Title: Proteome of the human Mel-167 circulating melanoma cell line carrying an inducible cortactin shRNA, uninduced [1-366 of 8053]

Mel-167 is a melanoma cell line grown from circulating tumour cells, cells shed from a tumour into the bloodstream. These cells carry a doxycycline-inducible shRNA against cortactin (CTTN), an actin-binding protein that supports branched actin networks, invadopodia and cell migration. Without doxycycline the shRNA is not expressed, so this is the baseline whole-cell proteome of the line.

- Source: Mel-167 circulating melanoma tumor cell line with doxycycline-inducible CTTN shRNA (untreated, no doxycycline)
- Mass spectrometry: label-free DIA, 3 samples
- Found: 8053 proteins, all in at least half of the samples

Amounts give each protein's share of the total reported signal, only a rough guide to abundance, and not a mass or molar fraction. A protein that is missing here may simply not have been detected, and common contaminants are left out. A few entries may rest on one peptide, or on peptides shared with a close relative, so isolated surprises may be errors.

Symbol	Name	Abundance (%)	Detected in
ACTB/ACTG1	Actin, cytoplasmic 1	2.2	3/3
ALDOA	Fructose-bisphosphate aldolase A	1.5	3/3
LDHA/LDHB/LDHAL6A	L-lactate dehydrogenase A chain	1.4	3/3
H2BC5	Histone H2B type 1-D	1.4	3/3
HSP90AA1/HSP90AB1/HSP90AB4P	Heat shock protein HSP 90-alpha	1.2	3/3
MIF	Macrophage migration inhibitory factor	1.1	3/3
ENO1	Alpha-enolase	0.81	3/3
HNRNPA2B1	Heterogeneous nuclear ribonucleoproteins A2/B1	0.79	3/3
VIM	Vimentin	0.74	3/3
LMNA	Prelamin-A/C	0.71	3/3
YWHAQ/YWHAB/YWHAG/…	14-3-3 protein theta	0.66	3/3
CFL1/CFL2	Cofilin-1	0.66	3/3
HSPA8/HSPA1L/HSPA2	Heat shock cognate 71 kDa protein	0.66	3/3
PDIA3	Protein disulfide-isomerase A3	0.63	3/3
HNRNPK	Heterogeneous nuclear ribonucleoprotein K	0.54	3/3
H4C1	Histone H4	0.51	3/3
PPIB	Peptidyl-prolyl cis-trans isomerase B	0.46	3/3
HSPA9	Stress-70 protein, mitochondrial	0.46	3/3
TPI1	Triosephosphate isomerase	0.43	3/3
HNRNPA1/HNRNPA1L2	Heterogeneous nuclear ribonucleoprotein A1	0.43	3/3
HSP90AB1	Heat shock protein HSP 90-beta	0.41	3/3
PGK1	Phosphoglycerate kinase 1	0.4	3/3
SLC25A5	ADP/ATP translocase 2	0.4	3/3
MDH2	Malate dehydrogenase, mitochondrial	0.38	3/3
PRDX6	Peroxiredoxin-6	0.37	3/3
PDIA6	Protein disulfide-isomerase A6	0.37	3/3
TUBB/TUBB4B/TUBB2A/…	Tubulin beta chain	0.36	3/3
HSPD1	60 kDa heat shock protein, mitochondrial	0.34	3/3
RAB7A	Ras-related protein Rab-7a	0.33	3/3
ATP5F1B	ATP synthase F(1) complex subunit beta, mitochondrial	0.32	3/3
RPS4X	Small ribosomal subunit protein eS4, X isoform	0.32	3/3
EEF2	Elongation factor 2	0.31	3/3
PKM	Pyruvate kinase PKM	0.3	3/3
H2BC20P/H2BC19P/H2BC26	Putative histone H2B type 2-C	0.3	3/3
RPL18	Large ribosomal subunit protein eL18	0.29	3/3
RPS12	Small ribosomal subunit protein eS12	0.29	3/3
RPLP0/RPLP0P6	Large ribosomal subunit protein uL10	0.28	3/3
GSTP1	Glutathione S-transferase P	0.27	3/3
RPS3	Small ribosomal subunit protein uS3	0.26	3/3
RPSA	Small ribosomal subunit protein uS2	0.26	3/3
HNRNPU	Heterogeneous nuclear ribonucleoprotein U	0.26	3/3
ATP5F1A	ATP synthase F(1) complex subunit alpha, mitochondrial	0.26	3/3
HSPA5	Endoplasmic reticulum chaperone BiP	0.25	3/3
RPS13	Small ribosomal subunit protein uS15	0.25	3/3
HSP90AB4P	Putative heat shock protein HSP 90-beta 4	0.24	3/3
ACTN4/ACTN1	Alpha-actinin-4	0.24	3/3
PPIA	Peptidyl-prolyl cis-trans isomerase A	0.23	3/3
ACO2	Aconitate hydratase, mitochondrial	0.23	3/3
MSN	Moesin	0.23	3/3
CALR	Calreticulin	0.21	3/3
LDHB	L-lactate dehydrogenase B chain	0.21	3/3
FASN	Fatty acid synthase	0.21	3/3
ANXA5	Annexin A5	0.2	3/3
HNRNPA3	Heterogeneous nuclear ribonucleoprotein A3	0.2	3/3
PHB1	Prohibitin 1	0.2	3/3
RPS11	Small ribosomal subunit protein uS17	0.2	3/3
RPL4	Large ribosomal subunit protein uL4	0.2	3/3
TUBB4A/TUBB/TUBB4B/…	Tubulin beta-4A chain	0.2	3/3
YWHAZ	14-3-3 protein zeta/delta	0.2	3/3
MDH1	Malate dehydrogenase, cytoplasmic	0.2	3/3
GSN	Gelsolin	0.2	3/3
GAPDH	Glyceraldehyde-3-phosphate dehydrogenase	0.2	3/3
HSP90B1	Endoplasmin	0.2	3/3
EIF4A1/EIF4A2	Eukaryotic initiation factor 4A-I	0.19	3/3
RACK1	Small ribosomal subunit protein RACK1	0.19	3/3
RPL7A	Large ribosomal subunit protein eL8	0.18	3/3
ACTA1	Actin, alpha skeletal muscle	0.18	3/3
RPL24	Large ribosomal subunit protein eL24	0.18	3/3
WDR1	WD repeat-containing protein 1	0.18	3/3
PCBP1	Poly(rC)-binding protein 1	0.18	3/3
RPS8	Small ribosomal subunit protein eS8	0.18	3/3
HSPA1A/HSPA1B	Heat shock 70 kDa protein 1A	0.17	3/3
EEF1B2/EEF1D	Elongation factor 1-beta	0.17	3/3
RAB15	Ras-related protein Rab-15	0.17	3/3
RPLP2	Large ribosomal subunit protein P2	0.17	3/3
PHB2	Prohibitin-2	0.17	3/3
NME2P1/NME1/NME2	Putative nucleoside diphosphate kinase	0.16	3/3
CALU	Calumenin	0.16	3/3
RPL27A	Large ribosomal subunit protein uL15	0.16	3/3
LRRC59	Leucine-rich repeat-containing protein 59	0.16	3/3
HSPA1L	Heat shock 70 kDa protein 1-like	0.16	3/3
FKBP1A	Peptidyl-prolyl cis-trans isomerase FKBP1A	0.15	3/3
EEF1A2	Elongation factor 1-alpha 2	0.15	3/3
ACLY	ATP-citrate synthase	0.15	3/3
MARCKSL1	MARCKS-related protein	0.15	3/3
TAGLN2	Transgelin-2	0.15	3/3
TALDO1	Transaldolase	0.15	3/3
ARF4	ADP-ribosylation factor 4	0.15	3/3
NME1	Nucleoside diphosphate kinase A	0.15	3/3
VDAC1	Non-selective voltage-gated ion channel VDAC1	0.15	3/3
RPL35	Large ribosomal subunit protein uL29	0.14	3/3
ATP1A1	Sodium/potassium-transporting ATPase subunit alpha-1	0.14	3/3
H2AC20/H2AC18	Histone H2A type 2-C	0.14	3/3
RUVBL2	RuvB-like 2	0.14	3/3
DDT	D-dopachrome decarboxylase	0.14	3/3
ANXA6	Annexin A6	0.14	3/3
VCP	Transitional endoplasmic reticulum ATPase	0.14	3/3
HNRNPD	Heterogeneous nuclear ribonucleoprotein D0	0.14	3/3
RPL7	Large ribosomal subunit protein uL30	0.14	3/3
YWHAB	14-3-3 protein beta/alpha	0.14	3/3
HNRNPM	Heterogeneous nuclear ribonucleoprotein M	0.13	3/3
TUFM	Elongation factor Tu, mitochondrial	0.13	3/3
H1-4/H1-2	Histone H1.4	0.13	3/3
CCT8	T-complex protein 1 subunit theta	0.13	3/3
RPL29	Large ribosomal subunit protein eL29	0.13	3/3
RPL23A	Large ribosomal subunit protein uL23	0.13	3/3
BANF1	Barrier-to-autointegration factor	0.13	3/3
DCT	L-dopachrome tautomerase	0.13	3/3
RPS2	Small ribosomal subunit protein uS5	0.13	3/3
RPN1	Dolichyl-diphosphooligosaccharide--protein glycosyltransferase subunit 1	0.13	3/3
CCT3	T-complex protein 1 subunit gamma	0.13	3/3
NARS1	Asparagine--tRNA ligase, cytoplasmic	0.13	3/3
ATP5MF	ATP synthase F(0) complex subunit f, mitochondrial	0.13	3/3
TRAP1	Heat shock protein 75 kDa, mitochondrial	0.12	3/3
VDAC2	Non-selective voltage-gated ion channel VDAC2	0.12	3/3
TPM3/TPM1/TPM4	Tropomyosin alpha-3 chain	0.12	3/3
CLIC1	Chloride intracellular channel protein 1	0.12	3/3
CANX	Calnexin	0.12	3/3
HMGCS1	Hydroxymethylglutaryl-CoA synthase, cytoplasmic	0.12	3/3
RPS6	Small ribosomal subunit protein eS6	0.12	3/3
FEN1	Flap endonuclease 1	0.12	3/3
CAP1	Adenylyl cyclase-associated protein 1	0.12	3/3
RPL9	Large ribosomal subunit protein uL6	0.12	3/3
STMN1	Stathmin	0.11	3/3
AK2	Adenylate kinase 2, mitochondrial	0.11	3/3
HSPE1	10 kDa heat shock protein, mitochondrial	0.11	3/3
PRDX3	Thioredoxin-dependent peroxide reductase, mitochondrial	0.11	3/3
RPL22	Large ribosomal subunit protein eL22	0.11	3/3
NCL	Nucleolin	0.11	3/3
ACAT2	Acetyl-CoA acetyltransferase, cytosolic	0.11	3/3
RPL6	Large ribosomal subunit protein eL6	0.11	3/3
PDIA4	Protein disulfide-isomerase A4	0.11	3/3
HNRNPC	Heterogeneous nuclear ribonucleoproteins C1/C2	0.11	3/3
H2AZ1/H2AZ2	Histone H2A.Z	0.11	3/3
TXNDC5	Thioredoxin domain-containing protein 5	0.11	3/3
SET	Protein SET	0.11	3/3
PFKP	ATP-dependent 6-phosphofructokinase, platelet type	0.11	3/3
CNN3	Calponin-3	0.11	3/3
STIP1	Stress-induced-phosphoprotein 1	0.11	3/3
DHX9	ATP-dependent RNA helicase A	0.11	3/3
EEF1G	Elongation factor 1-gamma	0.11	3/3
CLTC	Clathrin heavy chain 1	0.11	3/3
DSTN	Destrin	0.11	3/3
KHSRP	Far upstream element-binding protein 2	0.1	3/3
RPL36	Large ribosomal subunit protein eL36	0.1	3/3
MYL6B/MYL6	Myosin light chain 6B	0.1	3/3
CYP4F22	Ultra-long-chain fatty acid omega-hydroxylase	0.1	2/3
SLC25A3	Solute carrier family 25 member 3	0.1	3/3
ANXA2	Annexin A2	0.1	3/3
EZR/MSN/RDX	Ezrin	0.099	3/3
TCP1	T-complex protein 1 subunit alpha	0.099	3/3
CCT2	T-complex protein 1 subunit beta	0.098	3/3
GNB1/GNB2/GNB4	Guanine nucleotide-binding protein G(I)/G(S)/G(T) subunit beta-1	0.097	3/3
ATP5PO	ATP synthase peripheral stalk subunit OSCP, mitochondrial	0.097	3/3
LRPPRC	Leucine-rich PPR motif-containing protein, mitochondrial	0.097	3/3
DBI	Acyl-CoA-binding protein	0.096	3/3
FH	Fumarate hydratase, mitochondrial	0.096	3/3
RAN	GTP-binding nuclear protein Ran	0.096	3/3
NAP1L1	Nucleosome assembly protein 1-like 1	0.095	3/3
RPS21	Small ribosomal subunit protein eS21	0.095	3/3
GOT2	Aspartate aminotransferase, mitochondrial	0.095	3/3
ALDOC	Fructose-bisphosphate aldolase C	0.094	3/3
SEC61B	Protein transport protein Sec61 subunit beta	0.094	3/3
HSPB1	Heat shock protein beta-1	0.093	3/3
UBA1	Ubiquitin-like modifier-activating enzyme 1	0.093	3/3
PPP1CC/PPP1CA/PPP1CB	Serine/threonine-protein phosphatase PP1-gamma catalytic subunit	0.093	3/3
CCT4	T-complex protein 1 subunit delta	0.092	3/3
CACYBP	Calcyclin-binding protein	0.092	3/3
FDPS	Farnesyl pyrophosphate synthase	0.092	3/3
PRDX2/PRDX1	Peroxiredoxin-2	0.092	3/3
CBR1	Carbonyl reductase [NADPH] 1	0.091	3/3
DARS1	Aspartate--tRNA ligase, cytoplasmic	0.09	3/3
PARP1	Poly [ADP-ribose] polymerase 1	0.09	3/3
SNRPGP15/SNRPG	Putative small nuclear ribonucleoprotein G-like protein 15	0.089	3/3
AHCY	Adenosylhomocysteinase	0.088	3/3
SHMT2	Serine hydroxymethyltransferase, mitochondrial	0.087	3/3
XRCC6	X-ray repair cross-complementing protein 6	0.086	3/3
ELAVL1	ELAV-like protein 1	0.086	3/3
HMGB1	High mobility group protein B1	0.086	3/3
NUDC	Nuclear migration protein nudC	0.085	3/3
IPO5	Importin-5	0.085	3/3
RPS17	Small ribosomal subunit protein eS17	0.085	3/3
PIR	Pirin	0.085	3/3
IQGAP1	Ras GTPase-activating-like protein IQGAP1	0.084	3/3
SRSF7	Serine/arginine-rich splicing factor 7	0.083	3/3
PHGDH	D-3-phosphoglycerate dehydrogenase	0.083	3/3
EIF4H	Eukaryotic translation initiation factor 4H	0.083	3/3
HP1BP3	Heterochromatin protein 1-binding protein 3	0.083	3/3
NAMPT	Nicotinamide phosphoribosyltransferase	0.082	3/3
CBX3	Chromobox protein homolog 3	0.082	3/3
RPL14	Large ribosomal subunit protein eL14	0.081	3/3
RAB10	Ras-related protein Rab-10	0.081	3/3
PA2G4	Proliferation-associated protein 2G4	0.081	3/3
FUBP1	Far upstream element-binding protein 1	0.08	3/3
RPL38	Large ribosomal subunit protein eL38	0.08	3/3
HADHA	Trifunctional enzyme subunit alpha, mitochondrial	0.08	3/3
SND1	Staphylococcal nuclease domain-containing protein 1	0.08	3/3
RPS7	Small ribosomal subunit protein eS7	0.079	3/3
AARS1	Alanine--tRNA ligase, cytoplasmic	0.079	3/3
FLNB/FLNA	Filamin-B	0.079	3/3
RPL18A	Large ribosomal subunit protein eL20	0.079	3/3
FDFT1	Squalene synthase	0.078	3/3
TOMM40	Mitochondrial import receptor subunit TOM40 homolog	0.078	3/3
TUBA4A/TUBA1C/TUBA4B	Tubulin alpha-4A chain	0.078	3/3
IDH3A	Isocitrate dehydrogenase [NAD] subunit alpha, mitochondrial	0.077	3/3
SUB1	Activated RNA polymerase II transcriptional coactivator p15	0.077	3/3
SUMO2	Small ubiquitin-related modifier 2	0.076	3/3
SCD	Stearoyl-CoA desaturase	0.076	3/3
PFKM	ATP-dependent 6-phosphofructokinase, muscle type	0.076	3/3
RAB11A/RAB11B	Ras-related protein Rab-11A	0.076	3/3
IARS1	Isoleucine--tRNA ligase, cytoplasmic	0.075	3/3
ARHGDIA	Rho GDP-dissociation inhibitor 1	0.075	3/3
HNRNPL	Heterogeneous nuclear ribonucleoprotein L	0.075	3/3
SLC2A1	Solute carrier family 2, facilitated glucose transporter member 1	0.075	3/3
UBA2	SUMO-activating enzyme subunit 2	0.075	3/3
RSL1D1	Ribosomal L1 domain-containing protein 1	0.075	3/3
SKP1	S-phase kinase-associated protein 1	0.075	3/3
DDX5	Probable ATP-dependent RNA helicase DDX5	0.075	3/3
TXN	Thioredoxin	0.074	3/3
LMNB1	Lamin-B1	0.074	3/3
KPNB1	Importin subunit beta-1	0.074	3/3
TOMM22	Mitochondrial import receptor subunit TOM22 homolog	0.074	3/3
GLO1	Lactoylglutathione lyase	0.073	3/3
ACSL3	Fatty acid CoA ligase Acsl3	0.073	3/3
PCBP2	Poly(rC)-binding protein 2	0.072	3/3
CS	Citrate synthase, mitochondrial	0.072	3/3
FKBP2	Peptidyl-prolyl cis-trans isomerase FKBP2	0.072	3/3
EIF6	Eukaryotic translation initiation factor 6	0.071	3/3
NACA	Nascent polypeptide-associated complex subunit alpha, muscle-specific form	0.071	3/3
MYH9	Myosin-9	0.071	3/3
SF3B3	Splicing factor 3B subunit 3	0.071	3/3
SERPINB6	Serpin B6	0.071	3/3
SNRPE	Small nuclear ribonucleoprotein E	0.07	3/3
COX4I1	Cytochrome c oxidase subunit 4 isoform 1, mitochondrial	0.07	3/3
HNRNPR	Heterogeneous nuclear ribonucleoprotein R	0.07	3/3
SNU13	NHP2-like protein 1	0.07	3/3
SPTAN1	Spectrin alpha chain, non-erythrocytic 1	0.069	3/3
LONP1	Lon protease homolog, mitochondrial	0.069	3/3
FUS	RNA-binding protein FUS	0.069	3/3
SLC25A4/SLC25A6	ADP/ATP translocase 1	0.069	3/3
ETFA	Electron transfer flavoprotein subunit alpha, mitochondrial	0.069	3/3
CLTCL1/CLTC	Clathrin heavy chain 2	0.069	3/3
PSMA6	Proteasome subunit alpha type-6	0.068	3/3
IDH1	Isocitrate dehydrogenase [NADP] cytoplasmic	0.068	3/3
CSRP1	Cysteine and glycine-rich protein 1	0.068	3/3
ACOT7	Cytosolic acyl coenzyme A thioester hydrolase	0.068	3/3
SYNCRIP	Heterogeneous nuclear ribonucleoprotein Q	0.068	3/3
SH3BGRL	Adapter SH3BGRL	0.067	3/3
APMAP	Adipocyte plasma membrane-associated protein	0.067	3/3
RPL35A	Large ribosomal subunit protein eL33	0.067	3/3
U2AF2	Splicing factor U2AF 65 kDa subunit	0.066	3/3
HIBADH	3-hydroxyisobutyrate dehydrogenase, mitochondrial	0.066	3/3
PTBP3/PTBP1	Polypyrimidine tract-binding protein 3	0.066	3/3
NNT	NAD(P) transhydrogenase, mitochondrial	0.066	3/3
SERPINH1	Serpin H1	0.066	3/3
ACSL4/ACSL3	Long-chain-fatty-acid--CoA ligase 4	0.066	3/3
TUBA1C	Tubulin alpha-1C chain	0.066	3/3
IDI1	Isopentenyl-diphosphate Delta-isomerase 1	0.065	3/3
RALYL	RNA-binding Raly-like protein	0.065	3/3
YWHAE	14-3-3 protein epsilon	0.065	3/3
AIFM1	Apoptosis-inducing factor 1, mitochondrial	0.064	3/3
HYOU1	Hypoxia up-regulated protein 1	0.064	3/3
ST13	Hsc70-interacting protein	0.064	3/3
P4HB	Protein disulfide-isomerase	0.064	3/3
VCL	Vinculin	0.063	3/3
PRKDC	DNA-dependent protein kinase catalytic subunit	0.063	3/3
GART	Trifunctional purine biosynthetic protein adenosine-3	0.063	3/3
CLIC4	Chloride intracellular channel protein 4	0.063	3/3
HNRNPDL	Heterogeneous nuclear ribonucleoprotein D-like	0.063	3/3
PDHA1	Pyruvate dehydrogenase E1 component subunit alpha, somatic form, mitochondrial	0.063	3/3
SDHB	Succinate dehydrogenase [ubiquinone] iron-sulfur subunit, mitochondrial	0.062	3/3
GDI2	Rab GDP dissociation inhibitor beta	0.062	3/3
CNDP2	Cytosolic non-specific dipeptidase	0.062	3/3
ILF3	Interleukin enhancer-binding factor 3	0.062	3/3
LAP3	Cytosol aminopeptidase	0.062	3/3
SLC3A2	Amino acid transporter heavy chain SLC3A2	0.061	3/3
YARS1	Tyrosine--tRNA ligase, cytoplasmic	0.061	3/3
EIF2S1	Eukaryotic translation initiation factor 2 subunit 1	0.061	3/3
CDK1/CDK2	Cyclin-dependent kinase 1	0.061	3/3
PSMD7	26S proteasome non-ATPase regulatory subunit 7	0.061	3/3
UBE2D3/UBE2D2	Ubiquitin-conjugating enzyme E2 D3	0.061	3/3
PLOD3	Multifunctional procollagen lysine hydroxylase and glycosyltransferase LH3	0.06	3/3
UBE2M	NEDD8-conjugating enzyme Ubc12	0.06	3/3
IMPDH2	Inosine-5'-monophosphate dehydrogenase 2	0.06	3/3
STT3A	Dolichyl-diphosphooligosaccharide--protein glycosyltransferase subunit STT3A	0.06	3/3
ETF1	Eukaryotic peptide chain release factor subunit 1	0.059	3/3
ATP5MG	ATP synthase F(0) complex subunit g, mitochondrial	0.059	3/3
MT-CO2	Cytochrome c oxidase subunit 2	0.059	3/3
TRIM28	Transcription intermediary factor 1-beta	0.059	3/3
SSB	Lupus La protein	0.059	3/3
PPP2R1A	Serine/threonine-protein phosphatase 2A 65 kDa regulatory subunit A alpha isoform	0.058	3/3
RPL10A	Large ribosomal subunit protein uL1	0.058	3/3
PABPC1/PABPC3	Polyadenylate-binding protein 1	0.058	3/3
MCM4	DNA replication licensing factor MCM4	0.058	3/3
ATP5F1D	ATP synthase F(1) complex subunit delta, mitochondrial	0.058	3/3
NPM1	Nucleophosmin	0.058	3/3
PTGES3	Prostaglandin E synthase 3	0.057	3/3
ALDH7A1	Alpha-aminoadipic semialdehyde dehydrogenase	0.057	3/3
PRMT1	Protein arginine N-methyltransferase 1	0.057	3/3
SGTA	Small glutamine-rich tetratricopeptide repeat-containing protein alpha	0.056	3/3
HADHB	Trifunctional enzyme subunit beta, mitochondrial	0.056	3/3
GARS1	Glycine--tRNA ligase	0.056	3/3
SPTBN1	Spectrin beta chain, non-erythrocytic 1	0.056	3/3
FLNA	Filamin-A	0.056	3/3
DYNC1H1	Cytoplasmic dynein 1 heavy chain 1	0.056	3/3
RCC2	Protein RCC2	0.055	3/3
CD47	Leukocyte surface antigen CD47	0.055	3/3
DDX3X/DDX3Y	ATP-dependent RNA helicase DDX3X	0.055	3/3
RPS9	Small ribosomal subunit protein uS4	0.055	3/3
TLN1	Talin-1	0.055	3/3
RPL32	Large ribosomal subunit protein eL32	0.054	3/3
FABP7	Fatty acid-binding protein, brain	0.054	3/3
PSMA5	Proteasome subunit alpha type-5	0.054	3/3
KARS1	Lysine--tRNA ligase	0.054	3/3
PRKCSH	Glucosidase 2 subunit beta	0.054	3/3
ACAT1	Acetyl-CoA acetyltransferase, mitochondrial	0.054	3/3
RBBP4	Histone-binding protein RBBP4	0.053	3/3
CYCS	Cytochrome c	0.053	3/3
PSAP	Prosaposin	0.053	3/3
COPZ1	Coatomer subunit zeta-1	0.053	3/3
PSMD14	26S proteasome non-ATPase regulatory subunit 14	0.053	3/3
USP14	Ubiquitin carboxyl-terminal hydrolase 14	0.053	3/3
SRM	Spermidine synthase	0.053	3/3
MAP4	Microtubule-associated protein 4	0.053	3/3
HSPA4	Heat shock 70 kDa protein 4	0.053	3/3
DDX21	Nucleolar RNA helicase 2	0.053	3/3
PABPC4	Polyadenylate-binding protein 4	0.053	3/3
P3H1	Prolyl 3-hydroxylase 1	0.053	3/3
EPRS1	Bifunctional glutamate/proline--tRNA ligase	0.053	3/3
ACTR2	Actin-related protein 2	0.053	3/3
MTHFD1	C-1-tetrahydrofolate synthase, cytoplasmic	0.053	3/3
G6PD	Glucose-6-phosphate 1-dehydrogenase	0.053	3/3
DDX17	Probable ATP-dependent RNA helicase DDX17	0.052	3/3
PAICS	Bifunctional phosphoribosylaminoimidazole carboxylase/phosphoribosylaminoimidazole succinocarboxamide synthetase	0.052	3/3
PFKL	ATP-dependent 6-phosphofructokinase, liver type	0.052	3/3
IDH3B	Isocitrate dehydrogenase [NAD] subunit beta, mitochondrial	0.052	3/3
GMPS	GMP synthase [glutamine-hydrolyzing]	0.052	3/3
MAT2B	Methionine adenosyltransferase 2 subunit beta	0.052	3/3
RAC2/RAC3/RAC1	Ras-related C3 botulinum toxin substrate 2	0.052	3/3
SRRM2	Serine/arginine repetitive matrix protein 2	0.052	3/3
CAPZB	F-actin-capping protein subunit beta	0.051	3/3
ATP5PD	ATP synthase peripheral stalk subunit d, mitochondrial	0.051	3/3
COPB2	Coatomer subunit beta'	0.051	3/3
PFDN2	Prefoldin subunit 2	0.051	3/3
GANAB	Neutral alpha-glucosidase AB	0.051	3/3
CSTB	Cystatin-B	0.05	3/3
EIF2S2	Eukaryotic translation initiation factor 2 subunit 2	0.05	3/3
CPNE1	Copine-1	0.05	3/3
RAB5A/RAB5C/RAB5B	Ras-related protein Rab-5A	0.05	3/3
MAT2A	S-adenosylmethionine synthase isoform type-2	0.05	3/3
NDUFV2	NADH dehydrogenase [ubiquinone] flavoprotein 2, mitochondrial	0.05	3/3
PAK2	Serine/threonine-protein kinase PAK 2	0.05	3/3
EIF4G1	Eukaryotic translation initiation factor 4 gamma 1	0.05	3/3
DDX39B	Spliceosome RNA helicase DDX39B	0.05	3/3
SEPTIN9	Septin-9	0.05	3/3
ATIC	Bifunctional purine biosynthesis protein ATIC	0.05	3/3
MATR3	Matrin-3	0.049	3/3
PSMC4	26S proteasome regulatory subunit 6B	0.049	3/3
ESD	S-formylglutathione hydrolase	0.049	3/3
CD44	CD44 antigen	0.049	3/3
AKAP12	A-kinase anchor protein 12	0.049	3/3
SNRPD2	Small nuclear ribonucleoprotein Sm D2	0.049	3/3
DHCR7	7-dehydrocholesterol reductase	0.049	3/3
APEX1	DNA repair nuclease/redox regulator APEX1	0.049	3/3
TIMM50	Mitochondrial import inner membrane translocase subunit TIM50	0.049	3/3
LMAN2	Vesicular integral-membrane protein VIP36	0.049	3/3

Cytoplasmic actin, glycolytic enzymes (aldolase A, lactate dehydrogenase, enolase, triosephosphate isomerase, phosphoglycerate kinase) and HSP90/HSC70 chaperones rank highest, as expected for a fast-growing cultured cancer line. Vimentin is also among the most abundant proteins, in keeping with the mesenchymal-like character of many melanoma cells.